**Sus scrofa cytochrome c oxidase subunit 6A2, mitochondrial (XP_020942055.1)**

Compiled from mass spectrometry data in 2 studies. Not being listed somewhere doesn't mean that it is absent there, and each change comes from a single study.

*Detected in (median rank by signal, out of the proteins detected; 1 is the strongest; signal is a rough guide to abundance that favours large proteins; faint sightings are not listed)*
* heart: #270 of 1300 (2 studies, 230 to 320)
* skeletal muscle: #540 of 1400 (1 study)

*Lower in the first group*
* skeletal muscle of domestic pigs; DMD exon 52 deletion vs wild type, younger than 1 week: 1.9x (n=4)